Title: TF (Serotransferrin) in Felis catus

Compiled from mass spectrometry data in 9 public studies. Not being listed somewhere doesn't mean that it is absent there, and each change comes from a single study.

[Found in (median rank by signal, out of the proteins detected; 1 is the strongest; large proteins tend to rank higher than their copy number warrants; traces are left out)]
renal medulla | rank 10 of 2400 (1 study)
renal cortex | rank 18 of 2600 (1 study)
blood serum | rank 24 of 860 (2 studies, 4 to 45)
connective tissue | rank 110 of 1800 (1 study)
blood | rank 30 of 55 (1 study)
heart | rank 96 of 530 (1 study)
brain | rank 160 of 1300 (1 study)
adipose tissue | rank 140 of 350 (1 study)
urine | rank 100 of 200 (1 study)
skeletal muscle | rank 1200 of 2100 (1 study)

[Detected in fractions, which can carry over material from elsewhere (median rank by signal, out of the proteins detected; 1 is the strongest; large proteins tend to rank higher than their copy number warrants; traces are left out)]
kidney, amyloid fibril extract | rank 51 of 390 (1 study)